**Isobutyrylcarnitine**

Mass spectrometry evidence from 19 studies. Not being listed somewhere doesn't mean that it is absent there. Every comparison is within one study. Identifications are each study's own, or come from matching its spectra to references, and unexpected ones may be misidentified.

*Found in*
• blood plasma (Homo sapiens) [3 studies]
• blood serum (Homo sapiens) [2 studies]
• red blood cells (Homo sapiens) [2 studies]
• lung (Mus musculus) [2 studies]
• blood serum (Mus musculus) [2 studies]
• scalp (Homo sapiens) [1 study]
• breast milk (Homo sapiens) [1 study]
• liver (Homo sapiens) [1 study]
• melanoma xenograft tumor (Homo sapiens with Mus musculus) [1 study]
• red blood cells (Homo sapiens with Babesia divergens) [1 study]
• brain (Mus musculus) [1 study]
• hindbrain (Mus musculus) [1 study]
• blood (Mus musculus) [1 study]
• liver (Mus musculus) [1 study]
• blood plasma (Mus musculus) [1 study]
• kidney (Mus musculus) [1 study]

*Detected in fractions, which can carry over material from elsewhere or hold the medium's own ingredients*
• breast milk, fat fraction (Homo sapiens) [1 study]
• breast milk, skim fraction (Homo sapiens) [1 study]

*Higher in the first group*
• 30 h after C. difficile challenge vs before challenge — cecal content of cefoperazone-treated adult C57BL/6 mice — 2.9-fold (n=7)

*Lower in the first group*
• long-chain triglyceride ketogenic diet vs control diet — plasma of mice bearing WM47 human melanoma xenografts — 1.9-fold (n=7)
• LCT-MCT ketogenic diet vs control diet — plasma of mice bearing WM47 human melanoma xenografts — 1.8-fold (n=7)
• long-chain triglyceride ketogenic diet vs control diet — WM3000 human melanoma xenograft tumors in mice — 2-fold (n=12)
• LCT-MCT ketogenic diet vs control diet — WM3000 human melanoma xenograft tumors in mice — 1.7-fold (n=12)
• long-chain triglyceride ketogenic diet vs control diet — WM3311 human melanoma xenograft tumors in mice — 1.8-fold (n=9)